Title: ysmB – Uncharacterized HTH-type transcriptional regulator YsmB, Bacillus subtilis

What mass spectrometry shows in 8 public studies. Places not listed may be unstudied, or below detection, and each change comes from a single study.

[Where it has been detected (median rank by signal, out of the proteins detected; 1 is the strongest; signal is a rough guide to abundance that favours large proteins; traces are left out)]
spores and germinating cells [rank 590 of 1500 (1 study)]
cultured cells [rank 1100 of 1800 (4 studies, 990 to 1200)]
spores [rank 1100 of 1800 (1 study)]
pellicle biofilm [rank 1400 of 2500 (1 study)]

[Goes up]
75 g/L surfactin (10 min) vs untreated — Bacillus subtilis strain 168 (KM0) cells grown in mineral salt medium — 2.1-fold (n=3)
transition phase vs late exponential phase, ymcA deletion — Bacillus subtilis 168 cells grown in LB — 1.5-fold (n=4)